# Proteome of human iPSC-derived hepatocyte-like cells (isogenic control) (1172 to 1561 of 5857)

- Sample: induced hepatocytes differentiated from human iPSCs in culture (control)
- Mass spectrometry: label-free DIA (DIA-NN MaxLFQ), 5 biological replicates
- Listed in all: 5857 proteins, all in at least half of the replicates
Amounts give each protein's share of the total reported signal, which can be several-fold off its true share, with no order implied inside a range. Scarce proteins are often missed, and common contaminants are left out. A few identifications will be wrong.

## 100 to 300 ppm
- ATP-binding cassette sub-family B member 6 (ABCB6)
- ATP-binding cassette sub-family C member 4 (ABCC4)
- Monoacylglycerol lipase ABHD6 (ABHD6)
- Abl interactor 1 (ABI1)
- Complex I assembly factor ACAD9, mitochondrial (ACAD9)
- Cytoplasmic aconitate hydratase (ACO1)
- Low molecular weight phosphotyrosine protein phosphatase (ACP1)
- Long-chain-fatty-acid--CoA ligase 4 (ACSL4)
- Long-chain-fatty-acid--CoA ligase 5 (ACSL5)
- Disintegrin and metalloproteinase domain-containing protein 10 (ADAM10)
- Afadin (AFDN)
- Aminoacyl tRNA synthase complex-interacting multifunctional protein 2 (AIMP2)
- Aldo-keto reductase family 1 member A1 (AKR1A1)
- Aflatoxin B1 aldehyde reductase member 2 (AKR7A2)
- Alpha-1,3/1,6-mannosyltransferase ALG2 (ALG2)
- Anoctamin-10 (ANO10)
- AP-1 complex subunit beta-1 (AP1B1)
- AP-1 complex subunit gamma-1 (AP1G1)
- AP-1 complex subunit mu-1 (AP1M1)
- Acylamino-acid-releasing enzyme (APEH)
- ADP-ribosylation factor GTPase-activating protein 3 (ARFGAP3)
- ADP-ribosylation factor-like protein 1 (ARL1)
- ADP-ribosylation factor-like protein 8A (ARL8A)
- Armadillo repeat-containing protein 1 (ARMC1)
- Actin-related protein 2/3 complex subunit 1A (ARPC1A)
- Actin-related protein 2/3 complex subunit 4 (ARPC4)
- Arylsulfatase B (ARSB)
- Asialoglycoprotein receptor 1 (ASGR1)
- Atlastin-2 (ATL2)
- Atlastin-3 (ATL3)
- Endoplasmic reticulum transmembrane helix translocase (ATP13A1)
- V-type proton ATPase 116 kDa subunit a 1 (ATP6V0A1)
- V-type proton ATPase subunit E 1 (ATP6V1E1)
- V-type proton ATPase subunit G 1 (ATP6V1G1)
- Attractin (ATRN)
- Small ribosomal subunit protein mS38 (AURKAIP1)
- Beta-2-microglobulin (B2M)
- Galactosylgalactosylxylosylprotein 3-beta-glucuronosyltransferase 3 (B3GAT3)
- BAG family molecular chaperone regulator 3 (BAG3)
- 2-oxoisovalerate dehydrogenase subunit alpha, mitochondrial (BCKDHA)
- Bcl-2-associated transcription factor 1 (BCLAF1)
- Golgi-resident adenosine 3',5'-bisphosphate 3'-phosphatase (BPNT2)
- Protein BRICK1 (BRK1)
- eIF5-mimic protein 2 (BZW1)
- Calpain-1 catalytic subunit (CAPN1)
- Calpain-5 (CAPN5)
- Caprin-1 (CAPRIN1)
- Calcium-regulated heat-stable protein 1 (CARHSP1)
- Cystathionine beta-synthase (CBS)
- Coiled-coil domain-containing protein 6 (CCDC6)
- CD151 antigen (CD151)
- CD81 antigen (CD81)
- CDK5 regulatory subunit-associated protein 3 (CDK5RAP3)
- CUGBP Elav-like family member 1 (CELF1)
- Choline/ethanolaminephosphotransferase 1 (CEPT1)
- Chromodomain-helicase-DNA-binding protein 4 (CHD4)
- Charged multivesicular body protein 4b (CHMP4B)
- Chloride channel CLIC-like protein 1 (CLCC1)
- Coronin-1B (CORO1B)
- Carbamoyl-phosphate synthase [ammonia], mitochondrial (CPS1)
- Cleavage and polyadenylation specificity factor subunit 2 (CPSF2)
- Cleavage and polyadenylation specificity factor subunit 6 (CPSF6)
- Cold shock domain-containing protein E1 (CSDE1)
- Casein kinase II subunit alpha (CSNK2A1)
- Cleavage stimulation factor subunit 3 (CSTF3)
- C-terminal-binding protein 1 (CTBP1)
- Pro-cathepsin H (CTSH)
- Cytochrome P450 1A1 (CYP1A1)
- Lanosterol 14-alpha demethylase (CYP51A1)
- DAZ-associated protein 1 (DAZAP1)
- Drebrin (DBN1)
- Lipoamide acyltransferase component of branched-chain alpha-keto acid dehydrogenase complex, mitochondrial (DBT)
- Dephospho-CoA kinase domain-containing protein (DCAKD)
- DDRGK domain-containing protein 1 (DDRGK1)
- ATP-dependent RNA helicase DDX18 (DDX18)
- ATP-dependent RNA helicase DDX19A (DDX19A)
- Probable ATP-dependent RNA helicase DDX46 (DDX46)
- H/ACA ribonucleoprotein complex subunit DKC1 (DKC1)
- Distal membrane-arm assembly complex protein 2 (DMAC2)
- DnaJ homolog subfamily A member 1 (DNAJA1)
- DnaJ homolog subfamily A member 2 (DNAJA2)
- DnaJ homolog subfamily B member 11 (DNAJB11)
- DnaJ homolog subfamily C member 3 (DNAJC3)
- DnaJ homolog subfamily C member 7 (DNAJC7)
- Deoxyribonuclease-2-alpha (DNASE2)
- Dynamin-2 (DNM2)
- Dipeptidyl peptidase 3 (DPP3)
- Dipeptidyl peptidase 2 (DPP7)
- Desmoplakin (DSP)
- Cytoplasmic dynein 1 light intermediate chain 1 (DYNC1LI1)
- Dysferlin (DYSF)
- 3-beta-hydroxysteroid-Delta(8),Delta(7)-isomerase (EBP)
- Enhancer of mRNA-decapping protein 4 (EDC4)
- Early endosome antigen 1 (EEA1)
- 116 kDa U5 small nuclear ribonucleoprotein component (EFTUD2)
- Eukaryotic translation initiation factor 3 subunit G (EIF3G)
- Eukaryotic translation initiation factor 4E (EIF4E)
- Eukaryotic translation initiation factor 4H (EIF4H)
- Eukaryotic translation initiation factor 5 (EIF5)
- ELAV-like protein 1 (ELAVL1)
- ER membrane protein complex subunit 1 (EMC1)
- ER membrane protein complex subunit 10 (EMC10)
- ER membrane protein complex subunit 2 (EMC2)
- Endoplasmic reticulum membrane protein complex subunit 7 (EMC7)
- ER membrane protein complex subunit 8 (EMC8)
- Echinoderm microtubule-associated protein-like 4 (EML4)
- Endonuclease G, mitochondrial (ENDOG)
- Band 4.1-like protein 1 (EPB41L1)
- Band 4.1-like protein 2 (EPB41L2)
- Band 4.1-like protein 5 (EPB41L5)
- Epithelial splicing regulatory protein 1 (ESRP1)
- Electron transfer flavoprotein-ubiquinone oxidoreductase, mitochondrial (ETFDH)
- Oxaloacetate tautomerase FAHD1, mitochondrial (FAHD1)
- Protein FAM234A (FAM234A)
- rRNA 2'-O-methyltransferase fibrillarin (FBL)
- F-box only protein 2 (FBXO2)
- Flotillin-2 (FLOT2)
- Leucine-rich repeat transmembrane protein FLRT3 (FLRT3)
- Flavin-containing monooxygenase 5 (FMO5)
- Ferritin heavy chain (FTH1)
- Plasma alpha-L-fucosidase (FUCA2)
- Large ribosomal subunit protein mL64 (GADD45GIP1)
- Galactose mutarotase (GALM)
- Non-lysosomal glucosylceramidase (GBA2)
- Golgi-specific brefeldin A-resistance guanine nucleotide exchange factor 1 (GBF1)
- Glutaryl-CoA dehydrogenase, mitochondrial (GCDH)
- Elongation factor G, mitochondrial (GFM1)
- Glutaredoxin-3 (GLRX3)
- Ganglioside GM2 activator (GM2A)
- Guanine nucleotide-binding protein subunit alpha-13 (GNA13)
- Guanine nucleotide-binding protein G(i) subunit alpha-3 (GNAI3)
- Guanine nucleotide-binding protein G(I)/G(S)/G(O) subunit gamma-5 (GNG5)
- Dihydroxyacetone phosphate acyltransferase (GNPAT)
- Glucosamine-6-phosphate deaminase 1 (GNPDA1)
- Golgi membrane protein 1 (GOLM1)
- Protein GOLM2 (GOLM2)
- Golgi phosphoprotein 3 (GOLPH3)
- Golgi-associated PDZ and coiled-coil motif-containing protein (GOPC)
- Golgi reassembly-stacking protein 2 (GORASP2)
- Golgi SNAP receptor complex member 1 (GOSR1)
- GPI-anchor transamidase component GPAA1 (GPAA1)
- Glypican-3 (GPC3)
- Protein GPR107 (GPR107)
- GrpE protein homolog 1, mitochondrial (GRPEL1)
- G-rich sequence factor 1 (GRSF1)
- Eukaryotic peptide chain release factor GTP-binding subunit ERF3A (GSPT1)
- General transcription factor II-I (GTF2I)
- Guanylate kinase (GUK1)
- Histidine--tRNA ligase, mitochondrial (HARS2)
- Holocytochrome c-type synthase (HCCS)
- Histone deacetylase 2 (HDAC2)
- Hepatoma-derived growth factor (HDGF)
- Haloacid dehalogenase-like hydrolase domain-containing 5 (HDHD5)
- Heme-binding protein 1 (HEBP1)
- Adenosine 5'-monophosphoramidase HINT2 (HINT2)
- Protein Hook homolog 3 (HOOK3)
- Heterochromatin protein 1-binding protein 3 (HP1BP3)
- Serine protease HTRA2, mitochondrial (HTRA2)
- Integrin alpha-2 (ITGA2)
- Integrin alpha-6 (ITGA6)
- Protein IWS1 homolog (IWS1)
- Jupiter microtubule associated homolog 1 (JPT1)
- Kinesin-1 heavy chain (KIF5B)
- Killer cell lectin-like receptor subfamily G member 2 (KLRG2)
- Importin subunit alpha-4 (KPNA3)
- Keratin, type II cytoskeletal 7 (KRT7)
- L-2-hydroxyglutarate dehydrogenase, mitochondrial (L2HGDH)
- Ragulator complex protein LAMTOR5 (LAMTOR5)
- La-related protein 1 (LARP1)
- Leucine--tRNA ligase, cytoplasmic (LARS1)
- Leucine--tRNA ligase, mitochondrial (LARS2)
- Ribosomal biogenesis protein LAS1L (LAS1L)
- LEM domain-containing protein 2 (LEMD2)
- LIM domain and actin-binding protein 1 (LIMA1)
- Lipase maturation factor 2 (LMF2)
- Lamin-B2 (LMNB2)
- Lysophospholipid acyltransferase 5 (LPCAT3)
- Acyl-CoA:lysophosphatidylglycerol acyltransferase 1 (LPGAT1)
- Lipoma-preferred partner (LPP)
- U6 snRNA-associated Sm-like protein LSm8 (LSM8)
- Putative RNA-binding protein Luc7-like 2 (LUC7L2)
- Leucine zipper protein 1 (LUZP1)
- Acyl-protein thioesterase 1 (LYPLA1)
- Cation-dependent mannose-6-phosphate receptor (M6PR)
- ADP-ribose glycohydrolase MACROD1 (MACROD1)
- Melanoma-associated antigen D2 (MAGED2)
- m-AAA protease-interacting protein 1, mitochondrial (MAIP1)
- Mannosyl-oligosaccharide 1,2-alpha-mannosidase IB (MAN1A2)
- Endoplasmic reticulum mannosyl-oligosaccharide 1,2-alpha-mannosidase (MAN1B1)
- Microtubule-associated protein RP/EB family member 1 (MAPRE1)
- MARCKS-related protein (MARCKSL1)
- Methionine--tRNA ligase, cytoplasmic (MARS1)
- Myelin basic protein (MBP)
- Calcium uniporter protein, mitochondrial (MCU)
- Tyrosine-protein kinase Mer (MERTK)
- Methionine aminopeptidase 2 (METAP2)
- Alpha-1,3-mannosyl-glycoprotein 2-beta-N-acetylglucosaminyltransferase (MGAT1)
- Melanoma inhibitory activity protein 2 (MIA2)
- Transport and Golgi organization protein 1 homolog (MIA3)
- Helicase MOV-10 (MOV10)
- Myelin protein zero-like protein 1 (MPZL1)
- C-type mannose receptor 2 (MRC2)
- Large ribosomal subunit protein uL14m (MRPL14)
- Large ribosomal subunit protein bL17m (MRPL17)
- Large ribosomal subunit protein uL18m (MRPL18)
- Large ribosomal subunit protein bL19m (MRPL19)
- Large ribosomal subunit protein bL21m (MRPL21)
- Large ribosomal subunit protein uL3m (MRPL3)
- Large ribosomal subunit protein uL4m (MRPL4)
- Large ribosomal subunit protein mL48 (MRPL48)
- Large ribosomal subunit protein mL50 (MRPL50)
- Large ribosomal subunit protein mL51 (MRPL51)
- Large ribosomal subunit protein mL62 (MRPL58)
- Small ribosomal subunit protein uS12m (MRPS12)
- Large ribosomal subunit protein mL66 (MRPS18A)
- Small ribosomal subunit protein mS26 (MRPS26)
- Small ribosomal subunit protein mS31 (MRPS31)
- Small ribosomal subunit protein mS34 (MRPS34)
- Hepatocyte growth factor-like protein (MST1)
- Mitochondrial carrier homolog 1 (MTCH1)
- Myotubularin-related protein 11 (MTMR11)
- Myb-binding protein 1A (MYBBP1A)
- Myeloid-derived growth factor (MYDGF)
- Myelin expression factor 2 (MYEF2)
- Unconventional myosin-Ib (MYO1B)
- Unconventional myosin-Ic (MYO1C)
- Alpha-N-acetylgalactosaminidase (NAGA)
- Alpha-N-acetylglucosaminidase (NAGLU)
- Nicotinamide phosphoribosyltransferase (NAMPT)
- N-acetylneuraminate-9-phosphate synthase (NANS)
- Nucleosome assembly protein 1-like 1 (NAP1L1)
- Alpha-soluble NSF attachment protein (NAPA)
- Gamma-soluble NSF attachment protein (NAPG)
- NAD(P)H-hydrate epimerase (NAXE)
- Nck-associated protein 1 (NCKAP1)
- NADH dehydrogenase [ubiquinone] 1 alpha subcomplex subunit 6 (NDUFA6)
- NADH dehydrogenase [ubiquinone] 1 alpha subcomplex subunit 8 (NDUFA8)
- NADH dehydrogenase [ubiquinone] 1 alpha subcomplex subunit 9, mitochondrial (NDUFA9)
- NADH dehydrogenase [ubiquinone] 1 alpha subcomplex assembly factor 3 (NDUFAF3)
- NADH dehydrogenase [ubiquinone] 1 beta subcomplex subunit 8, mitochondrial (NDUFB8)
- NADH dehydrogenase [ubiquinone] iron-sulfur protein 5 (NDUFS5)
- Cysteine desulfurase (NFS1)
- Omega-amidase NIT2 (NIT2)
- Neurolysin, mitochondrial (NLN)
- NPC intracellular cholesterol transporter 1 (NPC1)
- Nucleobindin-2 (NUCB2)
- Nuclear pore complex protein Nup155 (NUP155)
- Nuclear pore complex protein Nup205 (NUP205)
- Nuclear pore complex protein Nup214 (NUP214)
- Nuclear pore glycoprotein p62 (NUP62)
- Nuclear transport factor 2 (NUTF2)
- 2-oxoglutarate dehydrogenase-like, mitochondrial (OGDHL)
- Succinyl-CoA:3-ketoacid coenzyme A transferase 1, mitochondrial (OXCT1)
- Prolyl 3-hydroxylase 1 (P3H1)
- Prolyl 3-hydroxylase 2 (P3H2)
- Polyadenylate-binding protein 2 (PABPN1)
- Bifunctional phosphoribosylaminoimidazole carboxylase/phosphoribosylaminoimidazole succinocarboxamide synthetase (PAICS)
- Palladin (PALLD)
- Protein PALS1 (PALS1)
- Parkinson disease protein 7 (PARK7)
- Propionyl-CoA carboxylase beta chain, mitochondrial (PCCB)
- Programmed cell death protein 10 (PDCD10)
- Pyruvate dehydrogenase phosphatase regulatory subunit, mitochondrial (PDPR)
- Sister chromatid cohesion protein PDS5 homolog A (PDS5A)
- Proline-, glutamic acid- and leucine-rich protein 1 (PELP1)
- Prefoldin subunit 6 (PFDN6)
- Profilin-2 (PFN2)
- Phosphoacetylglucosamine mutase (PGM3)
- D-3-phosphoglycerate dehydrogenase (PHGDH)
- Phosphatidylinositol 4-kinase type 2-alpha (PI4K2A)
- Perilipin-3 (PLIN3)
- Purine nucleoside phosphorylase (PNP)
- Polymerase delta-interacting protein 2 (POLDIP2)
- Inorganic pyrophosphatase (PPA1)
- Peptidyl-prolyl cis-trans isomerase G (PPIG)
- Serine/threonine-protein phosphatase 2A catalytic subunit alpha isoform (PPP2CA)
- cAMP-dependent protein kinase type I-alpha regulatory subunit (PRKAR1A)
- Protein kinase C iota type (PRKCI)
- U4/U6 small nuclear ribonucleoprotein Prp4 (PRPF4)
- Pre-mRNA-processing-splicing factor 8 (PRPF8)
- Protein PRRC2A (PRRC2A)
- Presenilin-1 (PSEN1)
- PC4 and SFRS1-interacting protein (PSIP1)
- Proteasome subunit beta type-7 (PSMB7)
- 26S proteasome non-ATPase regulatory subunit 13 (PSMD13)
- 26S proteasome non-ATPase regulatory subunit 8 (PSMD8)
- Proteasome activator complex subunit 1 (PSME1)
- Proteasome activator complex subunit 2 (PSME2)
- Paraspeckle component 1 (PSPC1)
- Polypyrimidine tract-binding protein 3 (PTBP3)
- Small ribosomal subunit protein mS39 (PTCD3)
- Prostaglandin F2 receptor negative regulator (PTGFRN)
- Inactive tyrosine-protein kinase 7 (PTK7)
- Receptor-type tyrosine-protein phosphatase mu (PTPRM)
- Partner of Y14 and mago (PYM1)
- Glutamine--tRNA ligase (QARS1)
- Ras-related protein Rab-35 (RAB35)
- mRNA export factor RAE1 (RAE1)
- Ras-related protein Ral-B (RALB)
- E3 SUMO-protein ligase RanBP2 (RANBP2)
- Ran GTPase-activating protein 1 (RANGAP1)
- Ras-related protein Rap-1b-like protein (RAP1BL/RAP1B)
- RNA-binding protein 25 (RBM25)
- RNA-binding protein 3 (RBM3)
- RNA-binding protein 39 (RBM39)
- RNA-binding protein 4 (RBM4)
- Protein RCC2 (RCC2)
- Retinol dehydrogenase 13 (RDH13)
- Radixin (RDX)
- Receptor expression-enhancing protein 1 (REEP1)
- Protein RER1 (RER1)
- Rho-related GTP-binding protein RhoC (RHOC)
- Ribonuclease T2 (RNASET2)
- E3 ubiquitin-protein ligase RNF185 (RNF185)
- Aminopeptidase B (RNPEP)
- Rho-associated protein kinase 1 (ROCK1)
- Ribosomal RNA processing protein 1 homolog B (RRP1B)
- RNA transcription, translation and transport factor protein (RTRAF)
- RUS family member 1 (RUSF1)
- RuvB-like 2 (RUVBL2)
- Sorting and assembly machinery component 50 homolog (SAMM50)
- Sarcosine dehydrogenase, mitochondrial (SARDH)
- Serine--tRNA ligase, mitochondrial (SARS2)
- U4/U6.U5 tri-snRNP-associated protein 1 (SART1)
- Saccharopine dehydrogenase-like oxidoreductase (SCCPDH)
- Sec1 family domain-containing protein 1 (SCFD1)
- Protein scribble homolog (SCRIB)
- SEC23-interacting protein (SEC23IP)
- Nucleoporin SEH1 (SEH1L)
- Selenoprotein F (SELENOF)
- Septin-10 (SEPTIN10)
- SERPINE1 mRNA-binding protein 1 (SERBP1)
- Splicing factor 3A subunit 1 (SF3A1)
- Splicing factor 3B subunit 1 (SF3B1)
- Sphingosine-1-phosphate lyase 1 (SGPL1)
- S-phase kinase-associated protein 1 (SKP1)
- Mitochondrial glutamate carrier 2 (SLC25A18)
- Mitochondrial outer membrane protein SLC25A46 (SLC25A46)
- Long-chain fatty acid transport protein 3 (SLC27A3)
- SLC35A4 upstream open reading frame protein (SLC35A4)
- U2 small nuclear ribonucleoprotein A' (SNRPA1)
- Small nuclear ribonucleoprotein E (SNRPE)
- Beta-2-syntrophin (SNTB2)
- NHP2-like protein 1 (SNU13)
- Sorting nexin-2 (SNX2)
- Spectrin beta chain, non-erythrocytic 2 (SPTBN2)
- Signal recognition particle subunit SRP54 (SRP54)
- Signal recognition particle receptor subunit alpha (SRPRA)
- Serine/arginine-rich splicing factor 2 (SRSF2)
- Serine/arginine-rich splicing factor 6 (SRSF6)
- Lupus La protein (SSB)
- Translocon-associated protein subunit gamma (SSR3)
- Stathmin (STMN1)
- Serine-threonine kinase receptor-associated protein (STRAP)
- Syntaxin-4 (STX4)
- Synaptojanin-2-binding protein (SYNJ2BP)
- TATA-binding protein-associated factor 2N (TAF15)
- Tapasin (TAPBP)
- Tight junction protein 1 (TJP1)
- Tight junction protein 2 (TJP2)
- Transmembrane emp24 domain-containing protein 1 (TMED1)
- Transmembrane protein 106B (TMEM106B)
- Transmembrane protein 11, mitochondrial (TMEM11)
- Transmembrane protein 41A (TMEM41A)
- Transmembrane protein 70, mitochondrial (TMEM70)
- Protein disulfide-isomerase TMX3 (TMX3)
- Toll-interacting protein (TOLLIP)
- Nucleoprotein TPR (TPR)
- Translocating chain-associated membrane protein 1 (TRAM1)
- tRNA methyltransferase 10 homolog C (TRMT10C)
- Tubulin beta-6 chain (TUBB6)
- Thioredoxin domain-containing protein 17 (TXNDC17)
- Thioredoxin-like protein 1 (TXNL1)
- U2 snRNP-associated SURP motif-containing protein (U2SURP)
- Ubiquitin-associated protein 2-like (UBAP2L)
- Ubiquitin-conjugating enzyme E2 variant 1 (UBE2V1)
- E3 ubiquitin-protein ligase UBR4 (UBR4)
- E3 UFM1-protein ligase 1 (UFL1)
- UDP-glucuronosyltransferase 1A6 (UGT1A6)
- Vesicle-associated membrane protein 3 (VAMP3)
- Valine--tRNA ligase, mitochondrial (VARS2)
- Vascular cell adhesion protein 1 (VCAM1)
- Vacuolar protein sorting-associated protein 29 (VPS29)
- Vacuolar protein sorting-associated protein 45 (VPS45)
- Vesicle transport through interaction with t-SNAREs homolog 1B (VTI1B)
- WD repeat and FYVE domain-containing protein 1 (WDFY1)
- Tyrosine--tRNA ligase, mitochondrial (YARS2)
- ATP-dependent zinc metalloprotease YME1L1 (YME1L1)
- Zinc finger CCCH-type antiviral protein 1 (ZC3HAV1)
- CAAX prenyl protease 1 homolog (ZMPSTE24)